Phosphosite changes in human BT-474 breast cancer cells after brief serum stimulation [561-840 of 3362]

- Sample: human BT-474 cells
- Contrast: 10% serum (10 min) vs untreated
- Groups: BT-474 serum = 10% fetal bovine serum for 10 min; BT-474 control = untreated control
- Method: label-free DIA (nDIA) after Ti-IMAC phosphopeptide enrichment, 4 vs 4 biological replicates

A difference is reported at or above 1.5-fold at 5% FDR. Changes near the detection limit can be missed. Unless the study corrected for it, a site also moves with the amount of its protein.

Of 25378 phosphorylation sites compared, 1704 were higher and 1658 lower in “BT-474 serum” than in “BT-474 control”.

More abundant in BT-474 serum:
- Disks large-associated protein 4 (DLGAP4 S977) [Q9Y2H0]  13-fold, 4/4 agree
- PHD finger protein 23 (PHF23 S147) [Q9BUL5]  13-fold, 4/4 agree
- Protein SLX4IP (SLX4IP T189) [Q5VYV7]  13-fold, 4/4 agree
- Pre-mRNA 3'-end-processing factor FIP1 (FIP1L1 S304) [Q6UN15]  13-fold, 4/4 agree
- Serum response factor-binding protein 1 (SRFBP1 S351) [Q8NEF9]  13-fold, 4/4 agree
- Pre-mRNA-processing-splicing factor 8 (PRPF8 S2037) [Q6P2Q9]  13-fold, 4/4 agree
- Signal-induced proliferation-associated 1-like protein 3 (SIPA1L3 S97) [O60292]  13-fold, 4/4 agree
- Small ribosomal subunit protein eS6 (RPS6 S244) [P62753]  13-fold, 4/4 agree
- Zinc finger protein 40 (HIVEP1 S1749) [P15822]  13-fold, 4/4 agree
- Sorting nexin-19 (SNX19 S699) [Q92543]  13-fold, 4/4 agree
- Zinc finger CCCH domain-containing protein 13 (ZC3H13 S25) [Q5T200]  13-fold, 4/4 agree
- Inverted formin-2 (INF2 Y1079) [Q27J81]  13-fold, 4/4 agree
- Tyrosine-protein kinase receptor TYRO3 (TYRO3 Y849) [Q06418]  13-fold, 4/4 agree
- MICAL-like protein 2 (MICALL2 T407) [Q8IY33]  13-fold, 4/4 agree
- Ataxin-2 (ATXN2 S523) [Q99700]  12-fold, 4/4 agree
- Ubiquitin carboxyl-terminal hydrolase 10 (USP10 S226) [Q14694]  12-fold, 4/4 agree
- Zinc finger MYM-type protein 4 (ZMYM4 S1181) [Q5VZL5]  12-fold, 4/4 agree
- Ephrin type-B receptor 4 (EPHB4 S777) [P54760]  12-fold, 4/4 agree
- Zinc finger protein 490 (ZNF490 S5) [Q9ULM2]  12-fold, 4/4 agree
- Rab-like protein 6 (RABL6 T407) [Q3YEC7]  12-fold, 4/4 agree
- Centrosomal protein of 170 kDa (CEP170 T1533) [Q5SW79]  12-fold, 4/4 agree
- Cyclic AMP-dependent transcription factor ATF-6 alpha (ATF6 S16) [P18850]  12-fold, 4/4 agree
- PH-interacting protein (PHIP T1798) [Q8WWQ0]  12-fold, 4/4 agree
- Treslin (TICRR S1600) [Q7Z2Z1]  12-fold, 4/4 agree
- Rho guanine nucleotide exchange factor 11 (ARHGEF11 S556) [O15085]  12-fold, 4/4 agree
- Protein TASOR 2 (TASOR2 T2011) [Q5VWN6]  12-fold, 4/4 agree
- Sperm-associated antigen 7 (SPAG7 S202) [O75391]  12-fold, 4/4 agree
- Calmodulin-regulated spectrin-associated protein 3 (CAMSAP3 S498) [Q9P1Y5]  12-fold, 4/4 agree
- Zinc finger homeobox protein 3 (ZFHX3 S571) [Q15911]  12-fold, 4/4 agree
- N-alpha-acetyltransferase 80 (NAA80 S6) [Q93015]  12-fold, 4/4 agree
- Extended synaptotagmin-1 (ESYT1 S12) [Q9BSJ8]  12-fold, 4/4 agree
- Calmodulin-regulated spectrin-associated protein 1 (CAMSAP1 T1144) [Q5T5Y3]  12-fold, 4/4 agree
- Lipopolysaccharide-responsive and beige-like anchor protein (LRBA S2788) [P50851]  12-fold, 4/4 agree
- Dystonin (DST S7316) [Q03001]  12-fold, 4/4 agree
- Ribosomal protein S6 kinase alpha-4 (RPS6KA4 T687) [O75676]  11-fold, 4/4 agree
- Poly(rC)-binding protein 2 (PCBP2 Y182) [Q15366]  11-fold, 4/4 agree
- DENN domain-containing protein 1A (DENND1A T691) [Q8TEH3]  11-fold, 4/4 agree
- 14-3-3 protein gamma (YWHAG T70) [P61981]  11-fold, 4/4 agree
- Coiled-coil domain-containing protein 12 (CCDC12 S149) [Q8WUD4]  11-fold, 4/4 agree
- DENN domain-containing protein 4C (DENND4C S1662) [Q5VZ89]  11-fold, 4/4 agree
- Intermembrane lipid transfer protein VPS13D (VPS13D S3010) [Q5THJ4]  11-fold, 4/4 agree
- Protein GREB1 (GREB1 S1124) [Q4ZG55]  11-fold, 4/4 agree
- Myocyte-specific enhancer factor 2D (MEF2D S121) [Q14814]  11-fold, 4/4 agree
- Zinc finger protein 292 (ZNF292 S1809) [O60281]  11-fold, 4/4 agree
- Protein cramped-like (CRAMP1 S1201) [Q96RY5]  11-fold, 4/4 agree
- Polyisoprenoid diphosphate/phosphate phosphohydrolase PLPP6 (PLPP6 S26) [Q8IY26]  11-fold, 4/4 agree
- Chromobox protein homolog 6 (CBX6 S301) [O95503]  11-fold, 4/4 agree
- Non-receptor tyrosine-protein kinase TNK1 (TNK1 S468) [Q13470]  11-fold, 4/4 agree
- Ankyrin repeat domain-containing protein 12 (ANKRD12 S1311) [Q6UB98]  11-fold, 4/4 agree
- Histone-lysine N-methyltransferase SETD5 (SETD5 S541) [Q9C0A6]  10-fold, 4/4 agree
- Capping protein-inhibiting regulator of actin dynamics (CRACD S104) [Q6ZU35]  10-fold, 4/4 agree
- CUB domain-containing protein 1 (CDCP1 S797) [Q9H5V8]  10-fold, 4/4 agree
- Ataxin-1-like (ATXN1L S615) [P0C7T5]  10-fold, 4/4 agree
- WD repeat-containing protein 90 (WDR90 S1046) [Q96KV7]  10-fold, 4/4 agree
- Dachshund homolog 1 (DACH1 S493) [Q9UI36]  10-fold, 4/4 agree
- Protein ZNRD2 (ZNRD2 S103) [O60232]  10-fold, 4/4 agree
- Ribosomal protein S6 kinase alpha-4 (RPS6KA4 S681) [O75676]  10-fold, 4/4 agree
- Protein AHNAK2 (AHNAK2 S3656) [Q8IVF2]  10-fold, 4/4 agree
- Transducin-like enhancer protein 3 (TLE3 S413) [Q04726]  10-fold, 4/4 agree
- Receptor expression-enhancing protein 4 (REEP4 S150) [Q9H6H4]  10-fold, 4/4 agree
- Leucine-rich repeat flightless-interacting protein 1 (LRRFIP1 S300) [Q32MZ4]  10-fold, 4/4 agree
- Cyclic AMP-dependent transcription factor ATF-2 (ATF2 T131) [P15336]  9.9-fold, 4/4 agree
- TRIO and F-actin-binding protein (TRIOBP S1949) [Q9H2D6]  9.9-fold, 4/4 agree
- Krueppel-like factor 4 (KLF4 S236) [O43474]  9.9-fold, 4/4 agree
- Ribosomal protein S6 kinase alpha-1 (RPS6KA1 S369) [Q15418]  9.9-fold, 4/4 agree
- Histone-lysine N-methyltransferase ASH1L (ASH1L S1226) [Q9NR48]  9.8-fold, 4/4 agree
- Clathrin heavy chain 1 (CLTC T235) [Q00610]  9.8-fold, 4/4 agree
- Sal-like protein 2 (SALL2 S222) [Q9Y467]  9.8-fold, 4/4 agree
- Alpha-adducin (ADD1 T614) [P35611]  9.8-fold, 4/4 agree
- ERBB receptor feedback inhibitor 1 (ERRFI1 Y458) [Q9UJM3]  9.8-fold, 4/4 agree
- Dysbindin domain-containing protein 1 (DBNDD1 S121) [Q9H9R9]  9.7-fold, 4/4 agree
- FERM, ARHGEF and pleckstrin domain-containing protein 2 (FARP2 S1033) [O94887]  9.7-fold, 4/4 agree
- Inactive rhomboid protein 1 (RHBDF1 T180) [Q96CC6]  9.6-fold, 4/4 agree
- Nuclear receptor corepressor 2 (NCOR2 S67) [Q9Y618]  9.6-fold, 4/4 agree
- Protein Daple (CCDC88C T1533) [Q9P219]  9.6-fold, 4/4 agree
- Breast cancer anti-estrogen resistance protein 3 (BCAR3 S78) [O75815]  9.6-fold, 4/4 agree
- Transcription factor JunB (JUNB S95) [P17275]  9.5-fold, 4/4 agree
- Histone-lysine N-methyltransferase NSD3 (NSD3 S637) [Q9BZ95]  9.5-fold, 4/4 agree
- Rho guanine nucleotide exchange factor 12 (ARHGEF12 S1170) [Q9NZN5]  9.4-fold, 4/4 agree
- Golgin subfamily A member 3 (GOLGA3 S21) [Q08378]  9.4-fold, 4/4 agree
- Protein scribble homolog (SCRIB S1223) [Q14160]  9.4-fold, 4/4 agree
- Nitric oxide synthase-interacting protein (NOSIP S36) [Q9Y314]  9.3-fold, 4/4 agree
- ADP-ribosylation factor-like protein 6-interacting protein 4 (ARL6IP4 T48) [Q66PJ3]  9.3-fold, 4/4 agree
- Nucleolar protein 56 (NOP56 S563) [O00567]  9.3-fold, 4/4 agree
- Fos-related antigen 2 (FOSL2 S308) [P15408]  9.2-fold, 4/4 agree
- Putative Polycomb group protein ASXL2 (ASXL2 S637) [Q76L83]  9.2-fold, 4/4 agree
- Synaptojanin-2 (SYNJ2 S1251) [O15056]  9.1-fold, 4/4 agree
- Rho guanine nucleotide exchange factor 5 (ARHGEF5 S1117) [Q12774]  9-fold, 4/4 agree
- Arginine/serine-rich protein PNISR (PNISR S467) [Q8TF01]  9-fold, 4/4 agree
- Creatine kinase U-type, mitochondrial (CKMT1A T322) [P12532]  9-fold, 4/4 agree
- Menin (MEN1 T594) [O00255]  8.9-fold, 4/4 agree
- Transcription elongation factor A protein 1 (TCEA1 S81) [P23193]  8.9-fold, 4/4 agree
- Deformed epidermal autoregulatory factor 1 homolog (DEAF1 T432) [O75398]  8.9-fold, 4/4 agree
- Protein TANC1 (TANC1 S339) [Q9C0D5]  8.8-fold, 4/4 agree
- Zinc finger protein 213 (ZNF213 S165) [O14771]  8.8-fold, 4/4 agree
- E3 SUMO-protein ligase RanBP2 (RANBP2 T2504) [P49792]  8.8-fold, 4/4 agree
- Probable ATP-dependent RNA helicase DDX52 (DDX52 S22) [Q9Y2R4]  8.7-fold, 4/4 agree
- NHS-like protein 2 (NHSL2 S899) [Q5HYW2]  8.7-fold, 4/4 agree
- Disks large homolog 5 (DLG5 S962) [Q8TDM6]  8.7-fold, 4/4 agree
- Apoptosis-inducing factor 1, mitochondrial (AIFM1 S100) [O95831]  8.7-fold, 4/4 agree
- Mitogen-activated protein kinase 1 (MAPK1 T185) [P28482]  8.5-fold, 4/4 agree
- PHD finger protein 14 (PHF14 S835) [O94880]  8.5-fold, 4/4 agree
- Microtubule-associated tumor suppressor 1 (MTUS1 S199) [Q9ULD2]  8.5-fold, 4/4 agree
- Nuclear autoantigen Sp-100 (SP100 S456) [P23497]  8.5-fold, 4/4 agree
- Zinc finger CCCH domain-containing protein 11A (ZC3H11A T762) [O75152]  8.5-fold, 4/4 agree
- GRB2-associated-binding protein 2 (GAB2 S543) [Q9UQC2]  8.4-fold, 4/4 agree
- Ribosomal protein S6 kinase alpha-5 (RPS6KA5 S212) [O75582]  8.4-fold, 4/4 agree
- Ribosomal protein S6 kinase alpha-5 (RPS6KA5 S376) [O75582]  8.4-fold, 4/4 agree
- Zinc finger CCCH domain-containing protein 11A (ZC3H11A S290) [O75152]  8.4-fold, 4/4 agree
- Receptor tyrosine-protein kinase erbB-2 (ERBB2 S1073) [P04626]  8.3-fold, 4/4 agree
- Heat shock 70 kDa protein 4L (HSPA4L S579) [O95757]  8.3-fold, 4/4 agree
- Probable E3 ubiquitin-protein ligase HERC1 (HERC1 S2705) [Q15751]  8.3-fold, 4/4 agree
- E3 ubiquitin-protein ligase RNF169 (RNF169 S693) [Q8NCN4]  8.2-fold, 4/4 agree
- STE20-like serine/threonine-protein kinase (SLK S469) [Q9H2G2]  8.2-fold, 4/4 agree
- Nuclear receptor corepressor 1 (NCOR1 S70) [O75376]  8.2-fold, 4/4 agree
- Spectrin beta chain, non-erythrocytic 2 (SPTBN2 S2359) [O15020]  8.2-fold, 4/4 agree
- Negative elongation factor A (NELFA T277) [Q9H3P2]  8.2-fold, 4/4 agree
- Mitotic deacetylase-associated SANT domain protein (MIDEAS T655) [Q6PJG2]  8.2-fold, 4/4 agree
- Zinc finger protein 652 (ZNF652 S197) [Q9Y2D9]  8.1-fold, 4/4 agree
- Mitotic interactor and substrate of PLK1 (MISP T433) [Q8IVT2]  8.1-fold, 4/4 agree
- Outer kinetochore KNL1 complex subunit KNL1 (KNL1 S1675) [Q8NG31]  8.1-fold, 4/4 agree
- Nuclear pore complex protein Nup153 (NUP153 S498) [P49790]  8-fold, 4/4 agree
- MORC family CW-type zinc finger protein 3 (MORC3 S560) [Q14149]  7.9-fold, 4/4 agree
- Dedicator of cytokinesis protein 5 (DOCK5 T1794) [Q9H7D0]  7.9-fold, 4/4 agree
- Pleckstrin homology domain-containing family A member 7 (PLEKHA7 Y365) [Q6IQ23]  7.9-fold, 4/4 agree
- Histone-lysine N-methyltransferase 2C (KMT2C S1919) [Q8NEZ4]  7.9-fold, 4/4 agree
- Nuclear receptor corepressor 1 (NCOR1 S88) [O75376]  7.8-fold, 4/4 agree
- Zinc finger and BTB domain-containing protein 14 (ZBTB14 T253) [O43829]  7.8-fold, 4/4 agree
- PDZ domain-containing protein 2 (PDZD2 S1953) [O15018]  7.8-fold, 4/4 agree
- Poly(A) polymerase gamma (PAPOLG S525) [Q9BWT3]  7.8-fold, 4/4 agree
- Mitotic deacetylase-associated SANT domain protein (MIDEAS S661) [Q6PJG2]  7.8-fold, 4/4 agree
- FERM, ARHGEF and pleckstrin domain-containing protein 2 (FARP2 S399) [O94887]  7.8-fold, 4/4 agree
- Ribosomal protein S6 kinase alpha-3 (RPS6KA3 S375) [P51812]  7.7-fold, 4/4 agree
- E3 SUMO-protein ligase RanBP2 (RANBP2 S1715) [P49792]  7.7-fold, 4/4 agree
- Ankyrin repeat and IBR domain-containing protein 1 (ANKIB1 S785) [Q9P2G1]  7.7-fold, 4/4 agree
- E3 ubiquitin-protein ligase CBL-B (CBLB S977) [Q13191]  7.7-fold, 4/4 agree
- Apolipoprotein B receptor (APOBR T572) [Q0VD83]  7.6-fold, 4/4 agree
- E3 ubiquitin-protein ligase TRAF7 (TRAF7 S61) [Q6Q0C0]  7.6-fold, 4/4 agree
- TBC1 domain family member 1 (TBC1D1 S559) [Q86TI0]  7.6-fold, 4/4 agree
- Protein SCAF11 (SCAF11 S1169) [Q99590]  7.6-fold, 4/4 agree

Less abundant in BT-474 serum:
- Protein AHNAK2 (AHNAK2 S4897) [Q8IVF2]  11-fold, 4/4 agree
- Transcription initiation factor TFIID subunit 10 (TAF10 S44) [Q12962]  11-fold, 4/4 agree
- Poly [ADP-ribose] polymerase 1 (PARP1 S277) [P09874]  11-fold, 4/4 agree
- Sterol regulatory element-binding protein cleavage-activating protein (SCAP S904) [Q12770]  11-fold, 4/4 agree
- FYVE, RhoGEF and PH domain-containing protein 6 (FGD6 S651) [Q6ZV73]  11-fold, 4/4 agree
- Coilin (COIL S94) [P38432]  11-fold, 4/4 agree
- Small G protein signaling modulator 2 (SGSM2 S637) [O43147]  11-fold, 4/4 agree
- AMP deaminase 2 (AMPD2 S46) [Q01433]  11-fold, 4/4 agree
- Disintegrin and metalloproteinase domain-containing protein 10 (ADAM10 S740) [O14672]  11-fold, 4/4 agree
- Rho guanine nucleotide exchange factor 7 (ARHGEF7 S176) [Q14155]  10-fold, 4/4 agree
- BTB/POZ domain-containing protein 9 (BTBD9 S599) [Q96Q07]  10-fold, 4/4 agree
- SLIT-ROBO Rho GTPase-activating protein 2 (SRGAP2 S1013) [O75044]  10-fold, 4/4 agree
- Capping protein, Arp2/3 and myosin-I linker protein 2 (CARMIL2 T1203) [Q6F5E8]  10-fold, 4/4 agree
- Occludin (OCLN S313) [Q16625]  10-fold, 4/4 agree
- Transcriptional repressor p66-beta (GATAD2B S340) [Q8WXI9]  10-fold, 4/4 agree
- Acetyl-CoA carboxylase 1 (ACACA S2343) [Q13085]  10-fold, 4/4 agree
- Numb-like protein (NUMBL T333) [Q9Y6R0]  10-fold, 4/4 agree
- Actin-histidine N-methyltransferase (SETD3 S12) [Q86TU7]  10-fold, 4/4 agree
- Phosphoglycerate kinase 1 (PGK1 S399) [P00558]  10-fold, 4/4 agree
- N-acyl-aromatic-L-amino acid amidohydrolase (carboxylate-forming) (ACY3 S316) [Q96HD9]  10-fold, 4/4 agree
- N-alpha-acetyltransferase 80 (NAA80 S217) [Q93015]  10-fold, 4/4 agree
- 1-phosphatidylinositol 4,5-bisphosphate phosphodiesterase eta-1 (PLCH1 S1551) [Q4KWH8]  10-fold, 4/4 agree
- Golgin subfamily A member 3 (GOLGA3 S1469) [Q08378]  10-fold, 4/4 agree
- Transcription factor E2F7 (E2F7 S825) [Q96AV8]  10-fold, 4/4 agree
- Neuroblast differentiation-associated protein AHNAK (AHNAK S1445) [Q09666]  10-fold, 4/4 agree
- Centromere protein F (CENPF T1685) [P49454]  10-fold, 4/4 agree
- Sequestosome-1 (SQSTM1 S294) [Q13501]  9.9-fold, 4/4 agree
- Tyrosine-protein kinase ABL2 (ABL2 S997) [P42684]  9.8-fold, 4/4 agree
- CNK3/IPCEF1 fusion protein (CNK3/IPCEF1 S381) [G9CGD6]  9.8-fold, 4/4 agree
- Ubiquitin carboxyl-terminal hydrolase 24 (USP24 Y916) [Q9UPU5]  9.7-fold, 4/4 agree
- Neuroblast differentiation-associated protein AHNAK (AHNAK S3326) [Q09666]  9.7-fold, 4/4 agree
- Dihydropyrimidinase-related protein 5 (DPYSL5 S532) [Q9BPU6]  9.7-fold, 4/4 agree
- Serine/threonine-protein kinase 38 (STK38 S281) [Q15208]  9.7-fold, 4/4 agree
- Protein PRRC1 (PRRC1 S239) [Q96M27]  9.7-fold, 4/4 agree
- CapZ-interacting protein (RCSD1 S108) [Q6JBY9]  9.6-fold, 4/4 agree
- MAGUK p55 subfamily member 7 (MPP7 S313) [Q5T2T1]  9.6-fold, 4/4 agree
- CapZ-interacting protein (RCSD1 S105) [Q6JBY9]  9.6-fold, 4/4 agree
- 14-3-3 protein beta/alpha (YWHAB S116) [P31946]  9.6-fold, 4/4 agree
- Selenocysteine insertion sequence-binding protein 2-like (SECISBP2L S550) [Q93073]  9.5-fold, 4/4 agree
- Breast cancer anti-estrogen resistance protein 3 (BCAR3 S24) [O75815]  9.4-fold, 4/4 agree
- Ral GTPase-activating protein subunit beta (RALGAPB S1300) [Q86X10]  9.4-fold, 4/4 agree
- F-BAR domain only protein 2 (FCHO2 S533) [Q0JRZ9]  9.3-fold, 4/4 agree
- NHS-like protein 2 (NHSL2 S691) [Q5HYW2]  9.2-fold, 4/4 agree
- Rho GTPase-activating protein 32 (ARHGAP32 S1401) [A7KAX9]  9.1-fold, 4/4 agree
- Pleckstrin homology domain-containing family A member 6 (PLEKHA6 S32) [Q9Y2H5]  9.1-fold, 4/4 agree
- E3 ubiquitin-protein ligase TRIM37 (TRIM37 S461) [O94972]  9-fold, 4/4 agree
- Enhancer of mRNA-decapping protein 4 (EDC4 S585) [Q6P2E9]  8.9-fold, 4/4 agree
- Zinc finger CCCH-type antiviral protein 1 (ZC3HAV1 S361) [Q7Z2W4]  8.8-fold, 4/4 agree
- BRCA2-interacting transcriptional repressor EMSY (EMSY T799) [Q7Z589]  8.8-fold, 4/4 agree
- Tetratricopeptide repeat protein 1 (TTC1 S265) [Q99614]  8.8-fold, 4/4 agree
- Fanconi anemia group D2 protein (FANCD2 S590) [Q9BXW9]  8.8-fold, 4/4 agree
- Transcription factor HIVEP2 (HIVEP2 S392) [P31629]  8.8-fold, 4/4 agree
- F-BAR domain only protein 2 (FCHO2 T289) [Q0JRZ9]  8.8-fold, 4/4 agree
- Rho guanine nucleotide exchange factor TIAM1 (TIAM1 T1456) [Q13009]  8.8-fold, 4/4 agree
- Inositol-trisphosphate 3-kinase C (ITPKC S9) [Q96DU7]  8.7-fold, 4/4 agree
- Zinc finger protein 40 (HIVEP1 S141) [P15822]  8.7-fold, 4/4 agree
- Histone-lysine N-methyltransferase, H3 lysine-36 specific (NSD1 S1599) [Q96L73]  8.7-fold, 4/4 agree
- PWWP domain-containing DNA repair factor 3B (PWWP3B S109) [Q5H9M0]  8.7-fold, 4/4 agree
- E3 ubiquitin-protein ligase LRSAM1 (LRSAM1 S289) [Q6UWE0]  8.6-fold, 4/4 agree
- Neuroblast differentiation-associated protein AHNAK (AHNAK S4715) [Q09666]  8.6-fold, 4/4 agree
- Roquin-2 (RC3H2 S982) [Q9HBD1]  8.5-fold, 4/4 agree
- Rap guanine nucleotide exchange factor 6 (RAPGEF6 S701) [Q8TEU7]  8.5-fold, 4/4 agree
- Telomerase-binding protein EST1A (SMG6 S28) [Q86US8]  8.4-fold, 4/4 agree
- Ubiquitin carboxyl-terminal hydrolase 14 (USP14 S148) [P54578]  8.4-fold, 4/4 agree
- SH3 and multiple ankyrin repeat domains protein 2 (SHANK2 S1028) [Q9UPX8]  8.4-fold, 4/4 agree
- Cortactin-binding protein 2 (CTTNBP2 S1505) [Q8WZ74]  8.3-fold, 4/4 agree
- Calcium/calmodulin-dependent protein kinase type II subunit delta (CAMK2D T311) [Q13557]  8.2-fold, 4/4 agree
- Keratin, type II cytoskeletal 8 (KRT8 T305) [P05787]  8.2-fold, 4/4 agree
- Disabled homolog 2-interacting protein (DAB2IP S895) [Q5VWQ8]  8.2-fold, 4/4 agree
- Eukaryotic translation initiation factor 4B (EIF4B S312) [P23588]  8.2-fold, 4/4 agree
- SH3 and multiple ankyrin repeat domains protein 2 (SHANK2 T742) [Q9UPX8]  8.2-fold, 4/4 agree
- DNA ligase 1 (LIG1 S88) [P18858]  8.2-fold, 4/4 agree
- Ribonuclease inhibitor (RNH1 S2) [P13489]  8.1-fold, 4/4 agree
- PRKC apoptosis WT1 regulator protein (PAWR S15) [Q96IZ0]  8.1-fold, 4/4 agree
- Histone-lysine N-methyltransferase 2A (KMT2A S161) [Q03164]  8.1-fold, 4/4 agree
- Gamma-adducin (ADD3 T654) [Q9UEY8]  8.1-fold, 4/4 agree
- Lysine-specific demethylase 3B (KDM3B T1311) [Q7LBC6]  8.1-fold, 4/4 agree
- Serine/threonine-protein kinase PAK 2 (PAK2 S36) [Q13177]  8.1-fold, 4/4 agree
- Fanconi anemia core complex-associated protein 20 (FAAP20 S137) [Q6NZ36]  8.1-fold, 4/4 agree
- Uncharacterized protein KIAA1671 (KIAA1671 S518) [Q9BY89]  8.1-fold, 4/4 agree
- FERM, ARHGEF and pleckstrin domain-containing protein 1 (FARP1 S20) [Q9Y4F1]  8.1-fold, 4/4 agree
- Protein TANC2 (TANC2 S1530) [Q9HCD6]  8-fold, 4/4 agree
- Unconventional myosin-IXa (MYO9A S2464) [B2RTY4]  8-fold, 4/4 agree
- Vimentin (VIM S39) [P08670]  7.9-fold, 4/4 agree
- Cdc42 effector protein 4 (CDC42EP4 S11) [Q9H3Q1]  7.9-fold, 4/4 agree
- Coiled-coil domain-containing protein 9 (CCDC9 S390) [Q9Y3X0]  7.9-fold, 4/4 agree
- Unconventional myosin-XVIIIa (MYO18A S1068) [Q92614]  7.9-fold, 4/4 agree
- Phosphoacetylglucosamine mutase (PGM3 S498) [O95394]  7.8-fold, 4/4 agree
- Integrator complex subunit 1 (INTS1 S1395) [Q8N201]  7.7-fold, 4/4 agree
- Centrosomal protein of 170 kDa protein B (CEP170B S706) [Q9Y4F5]  7.7-fold, 4/4 agree
- ADP-ribosylation factor GTPase-activating protein 3 (ARFGAP3 T508) [Q9NP61]  7.7-fold, 4/4 agree
- Ubiquitin recognition factor in ER-associated degradation protein 1 (UFD1 S181) [Q92890]  7.7-fold, 4/4 agree
- Phosphatidylinositol-3-phosphate phosphatase MTMR1 (MTMR1 S39) [Q13613]  7.6-fold, 4/4 agree
- Prickle-like protein 2 (PRICKLE2 S463) [Q7Z3G6]  7.6-fold, 4/4 agree
- Cell division cycle protein 27 homolog (CDC27 T430) [P30260]  7.6-fold, 4/4 agree
- Deoxyuridine 5'-triphosphate nucleotidohydrolase, mitochondrial (DUT S101) [P33316]  7.6-fold, 4/4 agree
- PDZ domain-containing protein 8 (PDZD8 S967) [Q8NEN9]  7.6-fold, 4/4 agree
- Transcription initiation factor TFIID subunit 6 (TAF6 S137) [P49848]  7.6-fold, 4/4 agree
- Protein AF-17 (MLLT6 Y427) [P55198]  7.6-fold, 4/4 agree
- AMP deaminase 3 (AMPD3 S85) [Q01432]  7.6-fold, 4/4 agree
- Protein AHNAK2 (AHNAK2 S1997) [Q8IVF2]  7.5-fold, 4/4 agree
- CRACD-like protein (CRACDL T720) [Q6NV74]  7.5-fold, 4/4 agree
- Receptor-interacting serine/threonine-protein kinase 2 (RIPK2 S529) [O43353]  7.5-fold, 4/4 agree
- Calcium-regulated heat-stable protein 1 (CARHSP1 S17) [Q9Y2V2]  7.4-fold, 4/4 agree
- Transcription factor Gibbin (AHDC1 S1472) [Q5TGY3]  7.4-fold, 4/4 agree
- E3 ubiquitin-protein ligase MARCHF7 (MARCHF7 S129) [Q9H992]  7.4-fold, 4/4 agree
- Partitioning defective 3 homolog (PARD3 S827) [Q8TEW0]  7.3-fold, 4/4 agree
- Phosphorylase b kinase regulatory subunit alpha, skeletal muscle isoform (PHKA1 S729) [P46020]  7.3-fold, 4/4 agree
- E3 ubiquitin-protein ligase RNFT2 (RNFT2 S39) [Q96EX2]  7.3-fold, 4/4 agree
- Myelin-associated neurite-outgrowth inhibitor (FAM168B Y80) [A1KXE4]  7.3-fold, 4/4 agree
- Zinc finger protein 40 (HIVEP1 S791) [P15822]  7.2-fold, 4/4 agree
- DNA replication factor Cdt1 (CDT1 S93) [Q9H211]  7.2-fold, 4/4 agree
- Tyrosine-protein kinase receptor TYRO3 (TYRO3 S466) [Q06418]  7.1-fold, 4/4 agree
- Pecanex-like protein 3 (PCNX3 S392) [Q9H6A9]  7.1-fold, 4/4 agree
- Pleckstrin homology domain-containing family A member 6 (PLEKHA6 S1024) [Q9Y2H5]  7.1-fold, 4/4 agree
- Protein YIPF6 (YIPF6 S27) [Q96EC8]  7-fold, 4/4 agree
- Protein unc-13 homolog B (UNC13B S432) [O14795]  7-fold, 4/4 agree
- R3H domain-containing protein 1 (R3HDM1 S302) [Q15032]  7-fold, 4/4 agree
- Actin-binding protein WASF3 (WASF3 S223) [Q9UPY6]  7-fold, 4/4 agree
- Nuclear receptor corepressor 1 (NCOR1 T1386) [O75376]  7-fold, 4/4 agree
- SH2 domain-containing adapter protein B (SHB S190) [Q15464]  6.9-fold, 4/4 agree
- Periplakin (PPL S667) [O60437]  6.9-fold, 4/4 agree
- Uncharacterized protein KIAA0232 (KIAA0232 S156) [Q92628]  6.8-fold, 4/4 agree
- Breast cancer type 1 susceptibility protein (BRCA1 S1191) [P38398]  6.8-fold, 4/4 agree
- ELL-associated factor 1 (EAF1 S41) [Q96JC9]  6.8-fold, 4/4 agree
- Zinc finger protein 219 (ZNF219 T259) [Q9P2Y4]  6.8-fold, 4/4 agree
- Supervillin (SVIL S1314) [O95425]  6.8-fold, 4/4 agree
- Protein AHNAK2 (AHNAK2 S3482) [Q8IVF2]  6.8-fold, 4/4 agree
- Cyclic AMP-dependent transcription factor ATF-7 (ATF7 S44) [P17544]  6.7-fold, 4/4 agree
- Histone-lysine N-methyltransferase 2A (KMT2A S165) [Q03164]  6.7-fold, 4/4 agree
- Eukaryotic translation initiation factor 4B (EIF4B S359) [P23588]  6.7-fold, 4/4 agree
- B-cell CLL/lymphoma 9 protein (BCL9 T115) [O00512]  6.6-fold, 4/4 agree
- Calcium/calmodulin-dependent protein kinase type II subunit delta (CAMK2D S494) [Q13557]  6.5-fold, 4/4 agree
- Inositol 1,4,5-trisphosphate-gated calcium channel ITPR1 (ITPR1 T1766) [Q14643]  6.5-fold, 4/4 agree
- Serine/threonine-protein phosphatase 2A 55 kDa regulatory subunit B alpha isoform (PPP2R2A S167) [P63151]  6.5-fold, 4/4 agree
- Neuroepithelial cell-transforming gene 1 protein (NET1 T119) [Q7Z628]  6.5-fold, 4/4 agree
- GEM-interacting protein (GMIP S425) [Q9P107]  6.5-fold, 4/4 agree
- E3 ubiquitin ligase TRAF3IP2 (TRAF3IP2 S183) [O43734]  6.5-fold, 4/4 agree
- WD repeat-containing protein 70 (WDR70 T36) [Q9NW82]  6.4-fold, 4/4 agree
- Ras-associated and pleckstrin homology domains-containing protein 1 (RAPH1 S845) [Q70E73]  6.4-fold, 4/4 agree